**SULT1A1, Sulfotransferase 1A1, Bos taurus [P50227]**

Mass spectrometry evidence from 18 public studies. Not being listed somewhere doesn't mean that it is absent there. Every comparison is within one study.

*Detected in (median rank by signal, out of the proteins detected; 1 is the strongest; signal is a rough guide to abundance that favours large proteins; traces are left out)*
- endometrial epithelial cells [rank 110 of 1700 (1 study)]
- soft palate epithelial cells (Bos taurus with Foot-and-mouth disease virus) [rank 360 of 2400 (1 study)]
- kidney [rank 540 of 5200 (1 study)]
- granulosa cells [rank 510 of 4100 (1 study)]
- milk somatic cells [rank 340 of 1500 (1 study)]
- rumen epithelium [rank 490 of 3000 (1 study)]
- submandibular gland [rank 680 of 3100 (1 study)]
- corpus luteum [rank 540 of 1700 (1 study)]
- myoblasts [rank 970 of 4800 (1 study)]
- liver [rank 400 of 720 (1 study)]
- peripheral blood lymphocytes [rank 700 of 1900 (1 study)]
- anterior pituitary [rank 1400 of 3800 (1 study)]
- arcuate nucleus [rank 1600 of 4300 (1 study)]
- MDBK cells [rank 1500 of 3100 (1 study)]
- MDBK cells (Bos taurus with Caprine alphaherpesvirus 1) [rank 1500 of 3100 (1 study)]
- testis [rank 2900 of 4400 (1 study)]

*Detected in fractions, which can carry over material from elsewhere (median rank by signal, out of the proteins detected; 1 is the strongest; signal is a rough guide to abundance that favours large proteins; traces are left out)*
- liver, membranes [rank 30 of 1000 (1 study)]
- uterine fluid, extracellular vesicles [rank 180 of 1200 (1 study)]
- fetal bovine serum, small extracellular vesicles [rank 200 of 800 (1 study)]

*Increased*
- conventional differentiation medium vs undifferentiated myoblasts in myoblast medium — primary bovine myoblast lines derived from skeletal muscle and expanded in culture — 1.6x (n=2)

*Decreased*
- pokeweed mitogen (48 h) vs unstimulated, in BNP immune deviant cows — peripheral blood lymphocytes of cows whose calves had bovine neonatal pancytopenia (immune deviant phenotype) — 6.9x (n=2)